## Protein HIRA (Hira) in Rattus norvegicus [M0R4R2]

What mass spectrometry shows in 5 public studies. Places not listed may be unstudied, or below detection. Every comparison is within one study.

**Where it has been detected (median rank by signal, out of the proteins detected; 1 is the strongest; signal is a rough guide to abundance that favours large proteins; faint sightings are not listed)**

* INS-1E cells | no. 970 of 10000 (1 study)
* submandibular gland | no. 950 of 4700 (1 study)
* R28 cells | no. 2300 of 4200 (1 study)
* heart primordium | no. 3800 of 7200 (1 study)
* NR8383 cells | no. 3600 of 6000 (1 study)
* primitive heart tube | no. 4200 of 7100 (1 study)

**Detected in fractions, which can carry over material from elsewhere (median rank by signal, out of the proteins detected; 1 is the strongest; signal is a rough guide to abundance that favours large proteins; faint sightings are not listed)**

* INS-1E cells, nucleus | no. 450 of 9300 (1 study)
* INS-1E cells, membranes | no. 460 of 9300 (1 study)

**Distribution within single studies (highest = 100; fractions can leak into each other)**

* fractions of INS-1E cells: nucleus 100, membranes 57, whole 26

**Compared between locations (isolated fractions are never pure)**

* Rattus norvegicus INS-1E cells | membrane fraction vs total lysate | 1.7-fold higher (n=3)
* Rattus norvegicus INS-1E cells | nucleus vs total lysate | 3.6-fold higher (n=3)